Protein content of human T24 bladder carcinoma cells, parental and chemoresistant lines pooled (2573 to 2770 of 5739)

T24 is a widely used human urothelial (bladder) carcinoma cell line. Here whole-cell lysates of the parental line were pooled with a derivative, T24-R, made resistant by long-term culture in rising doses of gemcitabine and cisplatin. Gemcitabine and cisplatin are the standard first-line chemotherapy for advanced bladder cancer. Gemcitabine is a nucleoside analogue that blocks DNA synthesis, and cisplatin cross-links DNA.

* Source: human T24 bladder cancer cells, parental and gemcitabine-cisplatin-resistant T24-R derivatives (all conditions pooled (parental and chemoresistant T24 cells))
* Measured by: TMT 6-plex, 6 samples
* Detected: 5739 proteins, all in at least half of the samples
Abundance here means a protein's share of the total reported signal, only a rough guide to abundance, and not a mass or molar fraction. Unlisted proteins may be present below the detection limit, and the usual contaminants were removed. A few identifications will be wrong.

NIPSNAP3A (Protein NipSnap homolog 3A) [Q9UFN0]: 98 ppm; FAM98A (Family with sequence similarity 98, member A) [I6L9E8]: 98 ppm; B4DRB0 (Tetraspanin): 98 ppm; RNF14 (E3 ubiquitin-protein ligase RNF14) [Q9UBS8]: 98 ppm; EXOC3 (Exocyst complex component 3) [O60645]: 98 ppm; AIFM2 (Ferroptosis suppressor protein 1) [Q9BRQ8]: 98 ppm; HGH1 (Protein HGH1 homolog) [Q9BTY7]: 98 ppm; UQCC2 (Ubiquinol-cytochrome-c reductase complex assembly factor 2) [V5IRT4]: 98 ppm; ADPGK (ADP-dependent glucokinase) [Q9BRR6]: 98 ppm; MRPL9 (Large ribosomal subunit protein bL9m) [Q9BYD2]: 98 ppm; RBPJ (Recombining binding protein suppressor of hairless) [Q06330]: 98 ppm.
CPT2 (Carnitine O-palmitoyltransferase 2, mitochondrial) [P23786]: 97 ppm; CLNS1A (Methylosome subunit pICln) [E9PMI6]: 97 ppm; SARM1 (NAD(+) hydrolase SARM1) [Q6SZW1]: 97 ppm; KATNB1 (Katanin p80 WD40 repeat-containing subunit B1) [Q9BVA0]: 97 ppm; LAMC2 (Laminin subunit gamma-2) [Q13753]: 97 ppm; GOPC (Golgi-associated PDZ and coiled-coil motif-containing protein) [Q9HD26]: 97 ppm; SPATS2 (Spermatogenesis-associated serine-rich protein 2) [Q86XZ4]: 97 ppm; A8K079 (Methyl-CpG-binding protein 2): 97 ppm; TM9SF4 (Transmembrane 9 superfamily member) [A0A0C4DFM1]: 97 ppm; NCSTN (Nicastrin) [Q92542]: 97 ppm; DGLUCY (D-glutamate cyclase, mitochondrial) [H0YB09]: 97 ppm.
OSBPL9 (Oxysterol-binding protein) [B1AKJ6]: 97 ppm; CCNB1 (G2/mitotic-specific cyclin-B1) [P14635]: 97 ppm; GLA (Alpha-galactosidase A) [P06280]: 97 ppm; TJP2 (Tight junction protein 2 (Zona occludens 2), isoform CRA_a) [A0A024R233]: 97 ppm; ACAA1 (Acetyl-Coenzyme A acyltransferase 1 (Peroxisomal 3-oxoacyl-Coenzyme A thiolase), isoform CRA_a) [A0A024R2M6]: 97 ppm; CARS2 (Probable cysteine--tRNA ligase, mitochondrial) [Q9HA77]: 97 ppm; JUNB (Ribonuclease) [Q6IBG3]: 97 ppm; HSPC152 (Multifunctional methyltransferase subunit TRM112-like protein) [A0A024R565]: 97 ppm; PDAP1 (28 kDa heat- and acid-stable phosphoprotein) [Q13442]: 97 ppm; MRPS25 (Small ribosomal subunit protein mS25) [P82663]: 96 ppm; STIM1 (Stromal interaction molecule 1) [H0YDB2]: 96 ppm.
PUM1 (Pumilio homolog 1) [Q5T1Z8]: 96 ppm; CAP2 (Adenylyl cyclase-associated protein 2) [P40123]: 96 ppm; BDH1 (D-beta-hydroxybutyrate dehydrogenase, mitochondrial) [Q02338]: 96 ppm; B7ZAQ5 (DNA polymerase delta subunit 3): 96 ppm; E5KT65 (DNA-directed RNA polymerase II subunit E): 96 ppm; DNAJB12 (DnaJ homolog subfamily B member 12) [Q9NXW2]: 96 ppm; NEXN (Nexilin) [H7BXY5]: 96 ppm; FBXL18 (F-box/LRR-repeat protein 18) [Q96ME1]: 96 ppm; MEPCE (7SK snRNA methylphosphate capping enzyme) [Q7L2J0]: 96 ppm; GULP1 (PTB domain-containing engulfment adapter protein 1) [Q9UBP9]: 96 ppm; SAFB2 (Scaffold attachment factor B2) [Q14151]: 96 ppm.
PHLDA1 (Pleckstrin homology-like domain family A member 1) [R4GND3]: 96 ppm; FBLIM1 (Filamin-binding LIM protein 1) [Q8WUP2]: 96 ppm; NBAS (NBAS subunit of NRZ tethering complex) [A2RRP1]: 96 ppm; MLKL (Mixed lineage kinase domain-like protein) [Q8NB16]: 96 ppm; DKFZp686O15119 (Glutaminase) [Q68D38]: 95 ppm; DUSP12 (Dual specificity protein phosphatase 12) [Q9UNI6]: 95 ppm; CD46 (Membrane cofactor protein) [P15529]: 95 ppm; TBCB (Tubulin-folding cofactor B) [A0A494C0X0]: 95 ppm; DDX52 (Probable ATP-dependent RNA helicase DDX52) [Q9Y2R4]: 95 ppm; CD2BP2 (CD2 antigen (Cytoplasmic tail) binding protein 2, isoform CRA_a) [A0A024QZC1]: 95 ppm; PLS1 (Plastin-1) [Q14651]: 95 ppm.
B4DMM7 (cDNA FLJ59722, highly similar to Retinoblastoma-binding protein 5): 95 ppm; ARFIP1 (Arfaptin-1) [P53367]: 95 ppm; HCCS (Holocytochrome c-type synthase) [P53701]: 95 ppm; COPS7B (COP9 signalosome complex subunit 7b) [Q9H9Q2]: 95 ppm; DNM2 (Dynamin-2) [P50570]: 95 ppm; IKBKG (NF-kappa-B essential modulator) [Q9Y6K9]: 95 ppm; PPIL3 (Peptidyl-prolyl cis-trans isomerase-like 3) [Q9H2H8]: 94 ppm; GLUL (Glutamine synthetase) [A0A2R8YDT1]: 94 ppm; PCMT1 (Protein-L-isoaspartate(D-aspartate) O-methyltransferase) [P22061]: 94 ppm; UBE2O ((E3-independent) E2 ubiquitin-conjugating enzyme) [Q9C0C9]: 94 ppm; BABAM2 (BRISC and BRCA1-A complex member 2) [Q9NXR7]: 94 ppm.
LEMD3 (Inner nuclear membrane protein Man1) [Q9Y2U8]: 94 ppm; PDHX (Pyruvate dehydrogenase protein X component, mitochondrial) [O00330]: 94 ppm; GABPA (GA binding protein transcription factor alpha subunit 60kDa) [A8IE48]: 94 ppm; GMPR2 (GMP reductase) [Q6PKC0]: 94 ppm; STX7 (Syntaxin-7) [O15400]: 94 ppm; MRPS7 (Mitochondrial ribosomal protein S7, isoform CRA_a) [A0A024R8L0]: 94 ppm; LAMTOR1 (Ragulator complex protein LAMTOR1) [Q6IAA8]: 94 ppm; NUP35 (Nucleoporin NUP35) [Q8NFH5]: 94 ppm; VPS16 (Vacuolar protein sorting-associated protein 16 homolog) [Q9H269]: 94 ppm; INTS4 (Integrator complex subunit 4) [Q96HW7]: 94 ppm; LRRC20 (Leucine-rich repeat-containing protein 20) [X6RK58]: 94 ppm.
SMARCAL1 (SWI/SNF-related matrix-associated actin-dependent regulator of chromatin subfamily A-like protein 1) [Q9NZC9]: 94 ppm; CORO2A (Coronin-2A) [Q92828]: 94 ppm; Q59GX2 (Solute carrier family 2, facilitated glucose transporter member 1): 93 ppm; DOCK10 (Dedicator of cytokinesis protein 10) [Q96BY6]: 93 ppm; SET (Protein SET) [Q01105]: 93 ppm; ORC2L (Origin recognition complex subunit 2) [A0A024R411]: 93 ppm; CAMSAP2 (Calmodulin-regulated spectrin-associated protein 2) [Q08AD1]: 93 ppm; GCLC (Glutamate--cysteine ligase) [Q14TF0]: 93 ppm; HK2 (Hexokinase) [E9PB90]: 93 ppm; POMP (Proteasome maturation protein) [Q9Y244]: 93 ppm; SNX12 (Sorting nexin-12) [A0A087X0R6]: 93 ppm.
MRPL47 (Large ribosomal subunit protein uL29m) [Q9HD33]: 93 ppm; ERGIC3 (Endoplasmic reticulum-Golgi intermediate compartment protein) [H0Y5K5]: 93 ppm; VPS33A (Vacuolar protein sorting-associated protein 33A) [Q96AX1]: 93 ppm; B7Z4V9 (cDNA FLJ57541, highly similar to Skeletal muscle and kidney-enriched inositol phosphatase): 93 ppm; RABGAP1L (Rab GTPase-activating protein 1-like) [A0A804HKD7]: 93 ppm; NCBP3 (Nuclear cap-binding protein subunit 3) [Q53F19]: 93 ppm; CIT (Citron Rho-interacting kinase) [O14578]: 93 ppm; LGALS3 (Galectin) [Q6NVH9]: 93 ppm; APIP (Methylthioribulose-1-phosphate dehydratase) [Q96GX9]: 93 ppm; SURF6 (Surfeit locus protein 6) [O75683]: 93 ppm; STRBP (Spermatid perinuclear RNA-binding protein) [A0A0S2Z5K8]: 93 ppm.
SLU7 (Pre-mRNA-splicing factor SLU7) [O95391]: 93 ppm; TRIR (Telomerase RNA component interacting RNase) [Q9BQ61]: 93 ppm; PTBP3 (Polypyrimidine tract-binding protein 3) [O95758]: 93 ppm; AK4 (Adenylate kinase 4, mitochondrial) [P27144]: 93 ppm; PARP10 (Protein mono-ADP-ribosyltransferase PARP10) [E9PPE7]: 92 ppm; TMEM245 (Transmembrane protein 245) [Q9H330]: 92 ppm; NIP7 (60S ribosome subunit biogenesis protein NIP7 homolog) [Q9Y221]: 92 ppm; MAX (Protein max) [Q8TAX8]: 92 ppm; ABCB7 (ATP-binding cassette sub-family B member 7 isoform 1) [A0A0S2Z2Z3]: 92 ppm; NMNAT1 (Nicotinamide-nucleotide adenylyltransferase) [A0A024R4E1]: 92 ppm; UTP11 (Probable U3 small nucleolar RNA-associated protein 11) [Q9Y3A2]: 92 ppm.
ASCC2 (Activating signal cointegrator 1 complex subunit 2) [Q9H1I8]: 92 ppm; TBC1D9B (TBC1 domain family, member 9B) [B9A6K8]: 92 ppm; CGGBP1 (CGG triplet repeat-binding protein 1) [Q9UFW8]: 92 ppm; MAP4K4 (Mitogen-activated protein kinase kinase kinase kinase 4) [G5E948]: 92 ppm; GM2A (Ganglioside GM2 activator) [P17900]: 92 ppm; MTCH1 (MTCH1 protein) [A4FVA6]: 92 ppm; MET (Hepatocyte growth factor receptor) [A0A024R728]: 92 ppm; CAV2 (Caveolin-2) [P51636]: 92 ppm; B2R6K4 (cDNA, FLJ92996, highly similar to Homo sapiens guanine nucleotide binding protein (G protein), beta polypeptide 1 (GNB1), mRNA): 92 ppm; CBS (Cystathionine beta-synthase) [P35520]: 92 ppm; SMN1 (Survival motor neuron protein) [Q16637]: 92 ppm.
APTX (Aprataxin) [Q7Z2E3]: 92 ppm; UBE2Q1 (UBE2Q1 protein) [A7MAV4]: 91 ppm; RPS7 (Small ribosomal subunit protein eS7) [P62081]: 91 ppm; GADD45GIP1 (Large ribosomal subunit protein mL64) [Q8TAE8]: 91 ppm; URCC5 (URCC5) [B1Q2B0]: 91 ppm; BRK1 (Protein BRICK1) [Q8WUW1]: 91 ppm; TDRD7 (Tudor domain-containing protein 7) [Q8NHU6]: 91 ppm; NDUFB6 (NADH dehydrogenase [ubiquinone] 1 beta subcomplex subunit 6) [O95139]: 91 ppm; DUT (Deoxyuridine 5'-triphosphate nucleotidohydrolase, mitochondrial) [P33316]: 91 ppm; CDC123 (Translation initiation factor eIF2 assembly protein) [O75794]: 91 ppm; NSA2 (Ribosome biogenesis protein NSA2 homolog) [O95478]: 91 ppm.
DDX49 (Probable ATP-dependent RNA helicase DDX49) [Q9Y6V7]: 91 ppm; TTC19 (Tetratricopeptide repeat domain 19, isoform CRA_a) [A0A024RD83]: 91 ppm; A8K099 (cDNA FLJ77959, highly similar to Homo sapiens protein kinase, cAMP-dependent, regulatory, type I, beta (PRKAR1B), mRNA): 91 ppm; WDR74 (WD repeat-containing protein 74) [Q6RFH5]: 91 ppm; ALDH6A1 (Methylmalonate-semialdehyde/malonate-semialdehyde dehydrogenase [acylating], mitochondrial) [Q02252]: 91 ppm; PHF14 (PHD finger protein 14) [O94880]: 91 ppm; PACS1 (Phosphofurin acidic cluster sorting protein 1) [Q6VY07]: 91 ppm; PTMS (Parathymosin) [A0A158RFU3]: 91 ppm; ACTA2 (ACTA2 protein) [Q13707]: 91 ppm; CCDC9B (Coiled-coil domain-containing protein 9B) [Q6ZUT6]: 91 ppm; TACO1 (Translational activator of cytochrome c oxidase 1) [Q9BSH4]: 91 ppm.
IFIT3 (Interferon-induced protein with tetratricopeptide repeats 3, isoform CRA_a) [Q5T765]: 90 ppm; GPT2 (Alanine aminotransferase 2) [Q8TD30]: 90 ppm; PRRC2B (Protein PRRC2B) [Q5JSZ5]: 90 ppm; CTDSPL2 (CTD (Carboxy-terminal domain, RNA polymerase II, polypeptide A) small phosphatase like 2, isoform CRA_a) [A0A024R5Q8]: 90 ppm; GNG12 (Guanine nucleotide-binding protein G(I)/G(S)/G(O) subunit gamma-12) [Q9UBI6]: 90 ppm; EGLN1 (Hypoxia-inducible factor prolyl hydroxylase 2) [R4SCP5]: 90 ppm; FMNL2 (Formin-like protein 2) [Q96PY5]: 90 ppm; ZC3H7A (Zinc finger CCCH domain-containing protein 7A) [Q8IWR0]: 90 ppm; FNBP1 (Formin-binding protein 1) [Q96RU3]: 90 ppm; PYCARD (Apoptosis-associated speck-like protein containing a CARD) [Q9ULZ3]: 90 ppm; KMT2A (Histone-lysine N-methyltransferase) [A0A8I5KXR3]: 90 ppm.
MRPL54 (Large ribosomal subunit protein mL54) [Q6P161]: 90 ppm; JMJD6 (Bifunctional arginine demethylase and lysyl-hydroxylase JMJD6) [A0A0S2PZM4]: 89 ppm; QKI (KH domain-containing RNA-binding protein QKI) [Q96PU8]: 89 ppm; UBXN7 (UBX domain-containing protein 7) [O94888]: 89 ppm; B2R823 (RNA-binding protein PNO1): 89 ppm; CNOT3 (CCR4-NOT transcription complex, subunit 3, isoform CRA_a) [A0A024R4R3]: 89 ppm; hfzo1 (Mitochondrial transmembrane GTPase Fzo-1) [Q4AEJ3]: 89 ppm; TACSTD2 (Tumor-associated calcium signal transducer 2) [P09758]: 89 ppm; EXOSC6 (Exosome complex component MTR3) [Q5RKV6]: 89 ppm; MMGT1 (ER membrane protein complex subunit 5) [Q8N4V1]: 89 ppm; DBNL (Drebrin-like protein) [Q9UJU6]: 89 ppm.
ZCCHC8 (Zinc finger CCHC domain-containing protein 8) [Q6NZY4]: 89 ppm; FAM3C (Protein FAM3C) [Q92520]: 89 ppm; TRAP1 (Heat shock protein 75 kDa, mitochondrial) [Q12931]: 89 ppm; COMMD9 (COMM domain-containing protein 9) [Q9P000]: 89 ppm; OTULIN (Ubiquitin thioesterase otulin) [Q96BN8]: 89 ppm; TMED5 (Transmembrane emp24 domain-containing protein 5) [Q9Y3A6]: 89 ppm; NUP62 (Nuclear pore glycoprotein p62) [P37198]: 89 ppm; EXOSC3 (Exosome complex component RRP40) [Q9NQT5]: 89 ppm; COL6A1 (Collagen alpha-1(VI) chain) [P12109]: 89 ppm; CDK7 (Cyclin-dependent kinase 7) [P50613]: 89 ppm; ABCC4 (ATP-binding cassette sub-family C member 4) [O15439]: 89 ppm.
C11orf54 (Chromosome 11 open reading frame 54, isoform CRA_a) [A0A024R396]: 88 ppm; TIMM50 (Mitochondrial import inner membrane translocase subunit TIM50) [Q3ZCQ8]: 88 ppm; MRPL28 (39S ribosomal protein L28, mitochondrial) [A2IDC6]: 88 ppm; NPEPL1 (Probable aminopeptidase NPEPL1) [Q8NDH3]: 88 ppm; AAMDC (Mth938 domain-containing protein) [E9PNP3]: 88 ppm; NT5C (5'(3')-deoxyribonucleotidase, cytosolic type) [Q8TCD5]: 88 ppm; SLC25A10 (Solute carrier family 25 (Mitochondrial carrier dicarboxylate transporter), member 10, isoform CRA_a) [A0A0S2Z3G3]: 88 ppm; NDUFA12 (NADH dehydrogenase [ubiquinone] 1 alpha subcomplex subunit 12) [A0A804HHX9]: 88 ppm; DOCK1 (DOCK1) [A0A2X0U2H5]: 88 ppm; FIP1L1 (Pre-mRNA 3'-end-processing factor FIP1) [Q6UN15]: 88 ppm; KIF3A (Kinesin-like protein KIF3A) [Q9Y496]: 88 ppm.
UFC1 (Ubiquitin-fold modifier-conjugating enzyme 1) [Q9Y3C8]: 88 ppm; PDPK1 (3-phosphoinositide-dependent protein kinase 1) [O15530]: 88 ppm; TBL1XR1 (F-box-like/WD repeat-containing protein TBL1XR1) [Q9BZK7]: 88 ppm; DCAF1 (DDB1- and CUL4-associated factor 1) [Q9Y4B6]: 88 ppm; TFIP11 (Tuftelin-interacting protein 11) [Q8N523]: 88 ppm; TRIM47 (E3 ubiquitin-protein ligase TRIM47) [Q96LD4]: 88 ppm; B4DDK9 (Alpha-1,6-mannosyl-glycoprotein 2-beta-N-acetylglucosaminyltransferase): 88 ppm; AGFG1 (ArfGAP with FG repeats 1 isoform 2) [A0A0S2Z462]: 88 ppm; PEX14 (Peroxisomal membrane protein PEX14) [O75381]: 88 ppm; CMAS (N-acylneuraminate cytidylyltransferase) [Q8NFW8]: 88 ppm; POLR3A (DNA-directed RNA polymerase III subunit RPC1) [O14802]: 88 ppm.